Klf17 – Krueppel-like factor 17, Mus musculus

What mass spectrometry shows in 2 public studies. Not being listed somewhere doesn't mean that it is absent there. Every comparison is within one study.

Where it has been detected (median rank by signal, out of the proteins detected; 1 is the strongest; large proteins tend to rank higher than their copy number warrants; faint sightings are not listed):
late 2-cell embryo	no. 1800 of 5200 (2 studies, 1800 to 1900)
late 1-cell embryo	no. 2700 of 5200 (2 studies, 2600 to 2900)
MII oocytes	no. 3400 of 5200 (2 studies, 3300 to 3500)

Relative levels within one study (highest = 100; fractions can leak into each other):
4-cell embryo 100, 8-cell embryo 83, late 2-cell embryo 76, morula 42, down to blastocyst 13

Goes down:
mouse oocytes and preimplantation embryos | morula vs 8-cell embryo | 2× (n=3)